# MYL12B (Myosin regulatory light chain 12B), Bos taurus

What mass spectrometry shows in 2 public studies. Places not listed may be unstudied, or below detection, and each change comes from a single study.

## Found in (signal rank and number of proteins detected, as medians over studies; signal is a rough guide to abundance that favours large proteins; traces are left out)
- myoblasts: rank 120 of 4800 (1 study)

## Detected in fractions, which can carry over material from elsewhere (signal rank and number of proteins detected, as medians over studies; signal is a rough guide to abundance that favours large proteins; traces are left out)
- bone, guanidine HCl extract: rank 180 of 620 (1 study)

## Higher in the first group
- conventional differentiation medium vs undifferentiated myoblasts in myoblast medium, in primary bovine myoblast lines derived from skeletal muscle and expanded in culture: 1.6-fold (n=2)